**Mesocricetus auratus Etfdh – Electron transfer flavoprotein-ubiquinone oxidoreductase**

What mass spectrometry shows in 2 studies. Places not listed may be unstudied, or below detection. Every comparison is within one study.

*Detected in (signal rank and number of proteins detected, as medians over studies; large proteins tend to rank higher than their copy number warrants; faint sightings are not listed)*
  BHK-21 cells; #1500 of 7000 (1 study)
  inferior colliculus; #1400 of 5000 (1 study)

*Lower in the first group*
  4 °C cold exposure vs 37 °C — hamster BHK-21 fibroblast cells — 1.8-fold (n=4)